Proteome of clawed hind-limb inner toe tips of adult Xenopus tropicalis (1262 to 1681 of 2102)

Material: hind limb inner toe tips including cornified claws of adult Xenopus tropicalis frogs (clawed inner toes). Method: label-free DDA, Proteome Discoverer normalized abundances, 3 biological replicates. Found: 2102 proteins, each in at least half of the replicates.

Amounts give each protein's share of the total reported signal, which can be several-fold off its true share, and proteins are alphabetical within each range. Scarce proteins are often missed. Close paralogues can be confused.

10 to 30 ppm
Gene name	Protein id	Protein name
A0A5G3JDL4	A0A5G3JDL4	Carboxylic ester hydrolase
A0A6I8R649	A0A6I8R649	Cecropin-D
A0A6I8RJ02	A0A6I8RJ02	Apolipoprotein C2
A0A6I8RUW0	A0A6I8RUW0	Multifunctional fusion protein
A0A803J363	A0A803J363	Glucosylceramidase
A0A803JK78	A0A803JK78	Uncharacterized protein
A0A803JMZ8	A0A803JMZ8	GST N-terminal domain-containing protein
A0A803KGA7	A0A803KGA7	P-type domain-containing protein
A0A803KIJ5	A0A803KIJ5	Translation initiation factor eIF-2B subunit beta
abhd14b	Q0VFB6	Abhydrolase domain-containing 14B
acadsb	F6VPL3	Acyl-CoA dehydrogenase short/branched chain
acadvl	A0A803JR71	Acyl-CoA dehydrogenase very long chain
acat2	Q6P802	Acetyl-CoA acetyltransferase 2
acly	A0A6I8QYX1	ATP-citrate synthase
aco1	B5DE51	Cytoplasmic aconitate hydratase
add1	A0A6I8RBK7	Adducin 1
adrm1	Q6P877	Proteasomal ubiquitin receptor ADRM1
adsl	Q6GLC2	Adenylosuccinate lyase
ak4	A0A803JVY4	Adenylate kinase 4, mitochondrial
akr1c4	Q5XGH3	Rho crystallin
aldh16a1	F6WD75	Aldehyde dehydrogenase 16 family member A1
alpl	A0A803J2H0	Alkaline phosphatase
alyref	Q28FB9	THO complex subunit 4
ankfy1	A0A6I8PL44	Ankyrin repeat and FYVE domain containing 1
anp32b	A0A8J0SND7	acidic leucine-rich nuclear phosphoprotein 32 family member B isoform X1
ap1g1	A0A8J0STD6	AP-1 complex subunit gamma
ap3m2	Q28IJ4	AP-3 complex subunit mu-2
apeh	F7EDX7	Acylamino-acid-releasing enzyme
apex1	A0A803JZR4	DNA-(apurinic or apyrimidinic site) endonuclease
api5	A0A803JXB1	Apoptosis inhibitor 5
apoc1	A0A6I8R0U8	Apolipoprotein C-I
appl2	A0A6I8QQW0	Adaptor protein, phosphotyrosine interacting with PH domain and leucine zipper 2
aqp1	Q6DJ01	Aquaporin 1 (Colton blood group)
arc3	K9J8A2	Amphibian RCA protein 3
arf6	Q6P1V0	ADP-ribosylation factor 6
arfip1	A0A8J0T1V3	arfaptin-1 isoform X5
arl1	A0A803JUM5	ADP ribosylation factor-like GTPase 1
asl	A9JTM9	LOC100127798 protein
atg3	Q5I0S6	Ubiquitin-like-conjugating enzyme ATG3
atp1b3	Q6P617	Sodium/potassium-transporting ATPase subunit beta
atp5if1	F7BK26	ATPase inhibitor, mitochondrial
atp6v0a1	A0A6I8QLS2	V-type proton ATPase subunit a
barhl2	Q5BL46	U6 snRNA-associated Sm-like protein LSm2
bckdha	A0A8J0SRZ7	2-oxoisovalerate dehydrogenase subunit alpha
bub3	Q28I10	BUB3 budding uninhibited by benzimidazoles 3 homolog (Yeast)
cadm4	A0A6I8SGV2	Cell adhesion molecule 4
camk1	A0A6I8QT53	Calcium/calmodulin-dependent protein kinase I
caprin1	A0A6I8QHF3	Cell cycle associated protein 1
casq1	Q6PBF1	Calsequestrin
cav1	A0A6I8RNU7	Caveolin
cav2	Q5FVY9	Caveolin
cbr1.3	B0BMA7	carbonyl reductase (NADPH)
cbx3	A0A803J7K5	Chromobox 3
ccdc6	F7C8E0	Coiled-coil domain containing 6
cd2ap	B2GU86	CD2-associated protein
cdc37	Q28CE8	Hsp90 co-chaperone Cdc37
chmp3	Q5BKM3	Charged multivesicular body protein 3
chmp4b	Q6GL11	Charged multivesicular body protein 4b
cldn1	F7DGK9	Claudin
clic6	A0A6I8SEX0	Chloride intracellular channel 6
cmas	Q0E672	N-acylneuraminate cytidylyltransferase
cnn2	Q6NVQ5	Calponin
cnpy1	F6WI24	Canopy FGF-signaling regulator 1
cnpy2	A0A803KH03	Canopy FGF-signaling regulator 2
col21a1	A0A8J0QKA9	collagen alpha-1(XXI) chain
col5a1	F7C074	Collagen, type V, alpha 1
colgalt1	A0A6I8RI28	Collagen beta(1-O)galactosyltransferase 1
cops3	Q28IV6	COP9 signalosome complex subunit 3
copz1	Q28HL1	Coatomer subunit zeta
coq9	Q5RJV0	Ubiquinone biosynthesis protein COQ9, mitochondrial
cox4i1	Q28HG6	Cytochrome c oxidase subunit 4
cox7c	F7A932	Cytochrome c oxidase subunit 7C, mitochondrial
cpa3	A0A6I8SCX3	Carboxypeptidase A3
cpox	F6QTP1	coproporphyrinogen oxidase
crybg1	A0A803K060	Crystallin beta-gamma domain-containing 1
csde1	A0A6I8QCF3	Cold shock domain containing E1
csf1	Q6P365	Serine/threonine-protein phosphatase
csnk2b	A0A6I8PKA9	Casein kinase II subunit beta
ctcf	A0A6I8Q146	CCCTC-binding factor
ctnna2	A4IGI7	Catenin alpha-2
dbn1	Q28C06	Drebrin 1
dbnl	A0A8J1J668	drebrin-like protein isoform X2
dbt	Q28E15	Dihydrolipoamide acetyltransferase component of pyruvate dehydrogenase complex
dctn3	A4IIY6	LOC100125086 protein
dcun1d1	Q5BKG5	DCN1-like protein
ddc	A0A6I8Q2D3	Dopa decarboxylase
ddi2	A0A803JK76	Protein DDI1 homolog 2
ddx1	A0A5S6MVR6	ATP-dependent RNA helicase DDX1
dek	Q68F75	DEK proto-oncogene
dhx15	A0A6I8PXH6	RNA helicase
dhx9	A0A6I8Q2R4	RNA helicase
diaph2	A0A8J1IQ35	protein diaphanous homolog 2 isoform X2
dnajb11	F6UJE7	dnaJ homolog subfamily B member 11
dnase1l2	A0A6I8PQ48	Deoxyribonuclease
dnm1	A0A8J1IL55	dynamin GTPase
dnpep	A0A6I8SL22	Aspartyl aminopeptidase
dpt	A0A6I8QQM8	Dermatopontin
ech1	Q28H32	Enoyl coenzyme A hydratase 1, peroxisomal
eci1	F7CKL9	Dodecenoyl-Coenzyme A delta isomerase (3,2 trans-enoyl-Coenzyme A isomerase)
eef2.2	Q5FVX0	Eukaryotic Translation Elongation factor 2, gene 2
eif1ax	Q6GLB2	Eukaryotic translation initiation factor 4C
eif4a2	A0A6I8QNF4	RNA helicase
eif5	A0A6I8SZC0	Eukaryotic translation initiation factor 5
eloc	Q28H26	Elongin-C
emilin1	A4IH02	EMILIN-1
eml2	A0A8J1IRM5	echinoderm microtubule-associated protein-like 1 isoform X1
eml4	A0A6I8PZT1	Echinoderm microtubule-associated protein-like 4
endod1	A0A803J4P1	Endonuclease domain containing 1
ephx1	F7E9M3	Epoxide hydrolase
eps15l1	A0A6I8RBE5	Epidermal growth factor receptor pathway substrate 15-like 1
epx	A0A8J0QNI7	myeloperoxidase
ewsr1	Q6DJQ4	RNA-binding protein EWS isoform X1
f10	Q5FW21	MGC107878 protein
F7B7Z0	F7B7Z0	Sodium/potassium-transporting ATPase subunit alpha
fam114a1	A0A8J0SAD0	protein NOXP20 isoform X2
fam53c	A0A6I8Q1F4	Family with sequence similarity 53 member C
flii	A0A6I8PQP3	FLII actin remodeling protein
fn1	A0A6I8SIQ2	Fibronectin
fuca1	Q28BL3	Alpha-L-fucosidase
gale	F6UT59	UDP-glucose 4-epimerase
galk1	F6W018	Galactokinase 1
gatd3ala	A0A8J0R5R0	Uncharacterized protein LOC100145051 isoform X1
gcat	A0A6I8Q0A2	Glycine C-acetyltransferase
gcdh	A0A6I8S2A8	Glutaryl-CoA dehydrogenase
gemin7	Q28F59	Novel protein orthologous to chromosome 6 open reading frame 55
get3	F6VBC0	ATPase GET3
gfpt1	A0A6I8SX76	glutamine--fructose-6-phosphate transaminase (isomerizing)
gfus	Q07G75	GDP-L-fucose synthase
gla	F6VA94	Alpha-galactosidase
gmfb	Q28EV3	Glia maturation factor
gna13	B1H2U7	Guanine nucleotide binding protein (G protein), alpha 13
gnai1	F7A472	Guanine nucleotide-binding protein (G protein), alpha-inhibiting activity polypeptide 1
gnai2	Q6P3M7	Guanine nucleotide-binding protein (G protein), alpha-inhibiting activity polypeptide 2
gnai3	Q5I080	G protein subunit alpha i3
gng5	F7A9A9	Di-N-acetylchitobiase
gps1	A0A6I8Q212	COP9 signalosome complex subunit 1 isoform X1
grb2	Q66II3	Growth factor receptor-bound protein 2
grk5	A0A803JPX4	G protein-coupled receptor kinase 5
gspt1	A0A8J0PH13	eukaryotic peptide chain release factor GTP-binding subunit ERF3A
gusb	A0A6I8QND4	Glucuronidase beta
hagh	G1K3C6	Hydroxyacylglutathione hydrolase, mitochondrial
hdac2	Q28CG8	Histone deacetylase
hgd	A0A8J0QHB1	Homogentisate 1,2-dioxygenase
hgs	A0A6I8PUK7	Hepatocyte growth factor-regulated tyrosine kinase substrate
hip1r	A0A6I8PP90	Huntingtin interacting protein 1 related
hmgb2	F7AP92	High mobility group box 2
hmgn3	A0A803KJI2	MGC89178 protein
hnrnph3	B2GUJ1	Hnrnph3 protein
homez	F7ATJ7	Solute carrier family 25 member 13
hprt1	F6PU83	Hypoxanthine phosphoribosyltransferase
hsd17b6	Q5M8I0	Hydroxysteroid (17-beta) dehydrogenase 6 precursor
hspa12a	A0A6I8RCQ0	Heat shock protein family A (Hsp70) member 12A
hspa1a	A0A6I8SRC1	Heat shock protein family A (Hsp70) member 1A
htra1	A0A803JKM2	Serine protease HTRA1
idh3b	B0BM21	Isocitrate dehydrogenase
impa1	Q28FW1	Inositol-1-monophosphatase
ipo5	A0A8J0SG22	importin-5 isoform X1
irf2bpl	F7ASH9	Interferon regulatory factor 2-binding protein-like
itih4	A0A6I8SSC0	Inter-alpha-trypsin inhibitor heavy chain family member 4
ivd	A0A6I8QRW7	Isovaleryl-CoA dehydrogenase, mitochondrial
izumo1r	F6X5A6	IZUMO1 receptor, JUNO
khdrbs1	A0A8J0S7R2	KH domain-containing, RNA-binding, signal transduction-associated protein 1 isoform X2
klc1	A0A6I8PNY7	Kinesin light chain
kpna3	Q28EX2	Importin subunit alpha
krasl	F7EC26	Kirsten rat sarcoma viral oncogene homolog
krt12	B0BMI8	Krt12 protein
krt51	A0A803K7J7	Keratin 51
lama2	A0A8J0T3H2	laminin subunit alpha-2 isoform X1
lama4	A0A6I8SML1	Laminin subunit alpha 4
lamb1	A0A6I8SXQ4	Laminin subunit beta 1
lasp1	Q66KD2	LIM and SH3 domain protein 1
lmf2	Q0P4Y8	Lipase maturation factor 2
lnpep	A0A6I8T1J3	Aminopeptidase
LOC100145015	B0BMB5	LOC100145015 protein
LOC100485159	A0A8J0QMA9	Uncharacterized protein LOC100485159 isoform X2
LOC100485711	A0A803JLL4	Proteasome subunit beta
LOC100488346	A0A8J1J4C1	Calcium-transporting ATPase
LOC100497003	A0A6I8RWS1	Nicotinamide N-methyltransferase
LOC100497323	A0A8J0QQR4	nicotinamide N-methyltransferase
LOC101732535	A0A8J1JX55	alpha-2-macroglobulin
LOC101734099	F7DSM6	Complement C3
LOC101734287	A0A6I8QS65	Uncharacterized LOC101734287
LOC101735031	A0A1B8Y774	Nicotinamide N-methyltransferase
LOC105946905	A0A8J1JDZ8	integumentary mucin B.1
LOC116406949	A0A8J1IQX1	S_100 domain-containing protein
LOC116409724	A0A8J1J9Z2	Uncharacterized protein LOC116409724
LOC116411705	A0A803JZK3	Prolevitide-like
LOC448367	A0A8J1INW1	ficolin-like isoform X2
LOC496939	A0A803KKB0	Elongation factor 1-delta
LOC733498	Q0VFC3	LOC733498 protein
lonp1	A0A6I8SM04	Lon protease homolog, mitochondrial
lox	F7BWG1	Lysyl oxidase homolog
lrpprc	Q28C74	Leucine-rich PPR motif-containing protein, mitochondrial
lrrc47	F7ELV8	LOC100145802 protein
lxn	A0A6I8PVC1	Retinoic acid receptor responder (tazarotene induced) 1
macroh2a1	Q5FWR2	Core histone macro-H2A
macroh2a2	A0A6I8SQL7	Core histone macro-H2A
mag	A0A8J0R5Z3	myelin-associated glycoprotein isoform X1
map1b	F7BYV6	Microtubule-associated protein 1B
marcks	Q28ES5	Myristoylated alanine-rich protein kinase C substrate
mat1a	A9JTV0	S-adenosylmethionine synthase
mccc1	Q6DIZ7	Methylcrotonoyl-Coenzyme A carboxylase 1 (Alpha)
mccc2	Q5BKM8	methylcrotonoyl-CoA carboxylase
mcts1	Q6DER1	Malignant T-cell-amplified sequence 1
mcu	A0A6I8SHG3	Calcium uniporter protein
me2	Q5EC53	Malic enzyme
memo1	A0A6I8Q1X7	Protein MEMO1
mfap5	A0A803JVZ4	Microfibril associated protein 5
mgc147226	F6ZWI8	RNA-binding motif protein X-linked
MGC147490	Q05AR2	Uncharacterized protein LOC780335
mgc79752	A0A6I8PS35	Mgc79752 protein
mhc2-dcb	Q5M8Y9	Ig-like domain-containing protein
mtap	A0A803KL15	S-methyl-5'-thioadenosine phosphorylase
mtdh	A0A6I8SCE6	Metadherin
mylk	A0A8J1IV95	myosin light chain kinase, smooth muscle isoform X4
naa15	B3DLA3	N-alpha-acetyltransferase 15, NatA auxiliary subunit
nampt	A0A6I8QYC2	Nicotinamide phosphoribosyltransferase
nasp	A0A6I8SGT2	Nuclear autoantigenic sperm protein (histone-binding)
naxe	A0A5S6NBZ0	NAD(P)H-hydrate epimerase
nckap1	A0A6I8R4E2	NCK-associated protein 1
ncstn	A0A6I8PML7	Nicastrin
ndufab1	Q6AZL3	Acyl carrier protein
ndufb9	Q0VFA9	NADH dehydrogenase [ubiquinone] 1 beta subcomplex subunit 9
ndufs8	A0A6I8SP86	NADH dehydrogenase [ubiquinone] iron-sulfur protein 8, mitochondrial
ndufv1	A0A6I8QDQ7	NADH dehydrogenase [ubiquinone] flavoprotein 1, mitochondrial
nfyc	Q6P4L4	Nuclear transcription factor Y subunit gamma
nmt1	A0A6I8RJ32	Glycylpeptide N-tetradecanoyltransferase
npc2	A0A5S6LDJ9	NPC intracellular cholesterol transporter 2
nploc4	A0A6I8S174	NPL4 homolog, ubiquitin recognition factor
nubp2	A4QNM5	Cytosolic Fe-S cluster assembly factor nubp2
nucb2	Q5EB33	Nucleobindin 2
nudt21	Q28J89	Cleavage and polyadenylation specificity factor subunit 5
nutf2	Q5XGB6	Nuclear transport factor 2
pafah1b3	Q6DIU3	Platelet-activating factor acetylhydrolase 1b catalytic subunit 3
pak1	A0A6I8QV13	non-specific serine/threonine protein kinase
papss2	A0A6I8SFF0	3'-phosphoadenosine 5'-phosphosulfate synthase 2
pcca	A0A6I8R2A7	Propionyl-CoA carboxylase alpha chain, mitochondrial
pck2	A0A8J0SHA1	phosphoenolpyruvate carboxykinase (GTP)
pcyox1	A0A803KLA0	Prenylcysteine oxidase 1
pdcd5	A0A6I8Q473	Programmed cell death 5
pds5b	A9UMH0	LOC100135353 protein
pdxdc1	A0A6I8QZT1	Pyridoxal-dependent decarboxylase domain containing 1
pea15	A0A8J0SMI1	Astrocytic phosphoprotein PEA-15
pebp1.1	A0A8J0QTJ0	phosphatidylethanolamine-binding protein 1
pfdn1	A0A8J0QNX8	prefoldin subunit 1
pglyrp2	A0A803K4V7	Peptidoglycan recognition protein 2
pgm3	F7E0J9	Phosphoacetylglucosamine mutase
pgrmc1	Q6DF17	Progesterone receptor membrane component 1
piezo1	Q66KD7	Adenine phosphoribosyltransferase
pir	A0A6I8T0Z4	Pirin
pitpnb	Q6P895	Phosphatidylinositol transfer protein, beta
pitrm1	A0A6I8Q3F4	Presequence protease, mitochondrial
pla2g4d	F6V411	Phospholipase A2
por	A0A6I8QEP3	NADPH--cytochrome P450 reductase
postn	A0A6I8RT64	Periostin, osteoblast specific factor
ppa1	F6PVD4	inorganic diphosphatase
ppif	A0A8J0QFX8	Peptidyl-prolyl cis-trans isomerase
ppm1b	A0A803JAJ1	Protein phosphatase, Mg2+/Mn2+-dependent 1B
ppp3r1	Q6VN50	Protein phospatase 3 regulatory subunit B alpha isoform type 1
ppp4r1	A0A8J0SQL6	serine/threonine-protein phosphatase 4 regulatory subunit 1 isoform X1
ppt1	Q6DEU7	Palmitoyl-protein thioesterase 1
prep	A0A6I8QI33	Prolyl endopeptidase
prpf8	A0A6I8SDE4	Pre-mRNA-processing factor 8
psmb4	Q28BW4	Proteasome subunit beta
psmb7	F7EHN5	Proteasome subunit beta
psme3	A4II64	Proteasome activator subunit 3
ptgr2	F7BWW5	Prostaglandin reductase 2
puf60	F7BLC7	Poly(U) binding splicing factor 60KDa
pycr1	A0A6I8Q7R4	Pyrroline-5-carboxylate reductase
rab5c	Q28GT2	RAB5C, member RAS oncogene family
rae1	A0A803KB59	Rae1 protein homolog
ralb	A4IHU1	small monomeric GTPase
rangrf	A0A6I8QRI9	RAN guanine nucleotide release factor
rap2a	Q28GA4	small monomeric GTPase
rars1	Q6P1S4	Arginine--tRNA ligase, cytoplasmic
rbm39	A0A8J0SX69	RNA-binding protein 39 isoform X2
rbm8a	Q28BZ1	RNA-binding protein 8A
rcc1	A0A6I8QFC1	Regulator of chromosome condensation 1
rpl17	Q6DEU4	60S ribosomal protein L17
rps26	Q6DDC9	40S ribosomal protein S26
rps6ka3	A0A6I8S147	Ribosomal protein S6 kinase
rrbp1	A0A8J1JLK1	ribosome-binding protein 1 isoform X2
rsu1	A0A803J9W9	Ras suppressor protein 1
sardh	A0A803JPZ6	Sarcosine dehydrogenase
sec23a	A0A8J1ILS5	Protein transport protein SEC23
sec24a	A0A6I8R9W2	SEC24 homolog A, COPII coat complex component
sephs3	A0A8J0PMW1	selenide, water dikinase
septin5	A0A6I8T0L2	Septin
sf3a3	F7DSS2	Splicing factor 3A subunit 3
sh3gl1	Q6P836	SH3-domain GRB2-like 1
sh3glb1	A0A6I8RB67	Endophilin-B1
shmt1	A0A6I8R8R1	Serine hydroxymethyltransferase
sirt2	F6U8M9	Sirtuin 2
skic8	Q6PBD6	Superkiller complex protein 8
slc25a1	Q6P1T7	Solute carrier family 25 (Mitochondrial carrier citrate transporter), member 1
smc3	A0A6I8QIV1	Structural maintenance of chromosomes protein
sncg	Q28F65	Gamma-synuclein
snrnp40	Q5BL75	Small nuclear ribonucleoprotein, U5 40kDa subunit
snrpd3	Q28GL5	Small nuclear ribonucleoprotein Sm D3
snrpf	Q6DET8	Sm protein F
snrpg	F7DH96	Small nuclear ribonucleoprotein G
sntb2	B1H3F0	LOC100145613 protein
snu13	Q6P8E9	NHP2-like protein 1
snx3	F7AZV5	Sorting nexin-3
snx6	F7BSL9	Sorting nexin
sod3	F6QT27	Superoxide dismutase
sowahd	Q66IK3	DnaJ heat shock protein family (Hsp40) member B1
spr	B0BML7	Sepiapterin reductase
srprb	Q6P860	Signal recognition particle receptor subunit beta
srsf12	Q66KD3	Serine-arginine repressor protein (35 kDa)
srsf5a	A0A8J1IL43	serine/arginine-rich splicing factor 5 alpha isoform X1
srsf6	Q6NVB3	Splicing factor, arginine/serine-rich 6
stat3.1	A0A6I8QHG9	Signal transducer and activator of transcription
stom	A0A803K5Z0	Stomatin
stoml2	Q6GLC6	MGC69303 protein
stx7	A0A6I8PJE3	Syntaxin-7
sumo2	Q28H04	Small ubiquitin-related modifier 2
supt5h	F7EGJ0	Transcription elongation factor SPT5
surf4.1	Q28IU7	Surfeit locus protein 4
synj2bp	A9JTW3	Synaptojanin 2 binding protein
synm	A0A6I8SEV3	Synemin
tapbp	F7DKG3	TAP binding protein (tapasin)
tardbp	Q28F51	TAR DNA-binding protein 43
tbcb	F7BMV7	Tubulin-folding cofactor B
TGas053k02.1-001	Q28FT8	Sulfotransferase
tgm2	F7DXE7	Transglutaminase 2
timm13	Q28BN8	Mitochondrial import inner membrane translocase subunit
tjp2	A0A6I8S4M3	Tight junction protein 2
tm2d3	F6RTD9	Thioredoxin-like 1
tmed9	Q5XGA7	Hypothetical LOC496564
tmpo	A0A8J0SGU3	thymopoietin isoform X4
tmx4	Q28GL8	Novel protein containing thioredoxin domain
tnnc2	F7CZA2	Troponin C2, fast skeletal type
tomm70	A0A6I8RA89	Translocase of outer mitochondrial membrane 70
trap1	A0A6I8RTC1	TNF receptor-associated protein 1
trappc3	Q5BKN1	Trafficking protein particle complex subunit
trim28	A0A6I8RL88	Tripartite motif-containing 28
tubb2b	Q6P367	Tubulin beta chain
tubb6	G1K3L3	Tubulin beta chain
twf2	Q0VFJ9	Twf2 protein
uap1l1	B7ZUA4	UDP-N-acteylglucosamine pyrophosphorylase 1-like 1
ube2d3	A0A6I8Q6P0	Ubiquitin conjugating enzyme E2 D3
ubtf	A0A6I8SQ12	Upstream-binding transcription factor
uchl1	A0A6I8PPX4	Ubiquitin carboxyl-terminal hydrolase
ugdh	Q6DK74	UDP-glucose 6-dehydrogenase
uso1	A0A6I8S1T7	General vesicular transport factor p115
vasp	Q66IM2	Vasodilator-stimulated phosphoprotein
vill	Q6GL36	Villin-1
vmo1	F6RSA9	Vitelline membrane outer layer 1 homolog
vps26a	A0A6I8RJP3	Vacuolar protein sorting-associated protein 26A
vps29	Q6DEU3	Vacuolar protein sorting-associated protein 29
vwa1	F6QN03	von Willebrand factor A domain-containing protein 1
XB22169562	A0A6I8PY78	Uncharacterized CMD superfamily member
XENTR_v90025802mg	A0A803KLG7	Tripartite motif containing 62
XENTR_v90025855mg	A0A1B8Y5Q6	Alpha-2-macroglobulin-like
XENTR_v900262953mg	A0A1B8Y4V9	VWFA domain-containing protein
XENTR_v90027194mg	A0A1B8Y3A4	Dynamin-1-like protein
XENTR_v900276441mg	A0A1B8XU39	ZnF_CDGSH domain-containing protein
XENTR_v90030382mg	A0A1B8XX15	Sacchrp_dh_NADP domain-containing protein
xt6l	D3WKE1	XT-6 like
yars1	A0A6I8PN41	Tyrosine--tRNA ligase
zc3h10	F7DRS3	Zinc finger CCCH-type-containing 10
znf9	Q28IH9	Cnbp protein

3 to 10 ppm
Gene	Accession	Description
A0A803JUZ5	A0A803JUZ5	Plakophilin-2
A0A803JY11	A0A803JY11	Alpha-2-macroglobulin
acads	F7CCV2	Acyl-CoA dehydrogenase short chain
acan	A0A8J1JB45	aggrecan core protein isoform X2
adprs	Q28FQ6	ADP-ribosylhydrolase ARH3
ahcyl1	A0A6I8SLQ3	Adenosylhomocysteinase like 1
angptl7	F6ZRY2	Angiopoietin like 7
ankrd28	A0A6I8Q470	Ankyrin repeat domain 28
cdca7l	Q6P872	Splicing factor 3B subunit 4
clta	Q6P8F6	Clathrin light chain
crtap	A0A6I8PZM9	Cartilage associated protein
cyct	Q6PBF4	Cytochrome c, testis-specific
dag1	B7ZTF0	Dystroglycan 1
darmin	A0A803KJR8	M20_dimer domain-containing protein
dgka	F7DBT3	Diacylglycerol kinase
dnajb2	A0A803JCB3	DnaJ heat shock protein family (Hsp40) member B2
dnm2	A0A6I8QB59	dynamin GTPase
eif2b1	Q28D56	Translation initiation factor eIF-2B subunit alpha
enah	A0A6I8PY04	ENAH, actin regulator
f12	A0A7D9N0D8	Coagulation factor 12 (Hageman factor)
F7EJE8	F7EJE8	Unconventional myosin-XVIIIa
g3bp2	A0A6I8S225	G3BP stress granule assembly factor 2
gldc	A0A8J0QJH4	Glycine cleavage system P protein
gnpda2	A0A803JCD0	Glucosamine-6-phosphate isomerase
gorasp2	F6T9T0	Golgi reassembly stacking protein 2
htatsf1	A0A803JIS8	HIV-1 Tat specific factor 1
itga3	A0A6I8S8Y9	Integrin subunit alpha 3
krt9.2	A0A6I8SAS8	Keratin 9, gene 2
lancl1	Q28ES9	LanC lantibiotic synthetase component C-like 1 (Bacterial)
LOC100485665	A0A8J1IUC4	LOW QUALITY PROTEIN: uncharacterized protein LOC100485665
LOC100493121	A0A8J0SD97	myosin-4
LOC100493190	A0A8J1JUZ1	phospholipase A2 inhibitor 25 kDa subunit isoform X2
LOC101731924	A0A1B8Y762	nicotinamide N-methyltransferase
LOC113465273	A0A8J0QHV8	Uncharacterized protein LOC113465273
mars1	F7C3K9	Methionine--tRNA ligase, cytoplasmic
mcm2	A0A6I8PX94	DNA replication licensing factor MCM2
metap1	A0A8J0T1U8	Methionine aminopeptidase
mett	A0A1B8Y761	Indolethylamine N-methyltransferase-like
nagk	A0A8J0QPQ9	N-acetyl-D-glucosamine kinase
necap2	A2VCZ1	LOC100037850 protein
parp3	F7C163	Poly [ADP-ribose] polymerase
psmc3	Q6DIE6	26S proteasome regulatory subunit 6A
ptx3	F6VKJ0	Pentraxin 3
rpe	F7BWX1	Ribulose-phosphate 3-epimerase
rpl38	F7BSQ1	60S ribosomal protein L38
samm50	Q6P806	Sorting and assembly machinery component 50 homolog
slk	A0A6I8QZE3	non-specific serine/threonine protein kinase
smad2	Q5U4Q3	Mothers against decapentaplegic homolog
srp54	Q6P862	Signal recognition particle 54 kDa protein
sugt1	Q5BL62	SGT1, suppressor of G2 allele of SKP1
tnnt3	A0A8J0SB80	troponin T, fast skeletal muscle isoform X27
tsg101	Q6P2Z8	Tumor susceptibility gene 101
vapb	Q6P7K7	VAMP (vesicle-associated membrane protein)-associated protein B and C
vbp1	F6WTZ4	Prefoldin subunit 3
vnn2	Q5M8L7	Vanin 1, gene 2
XB5806080	A0A6I8PV81	Immununoglobulin light chain
XENTR_v900283712mg	A0A1B8Y9F7	VWFD domain-containing protein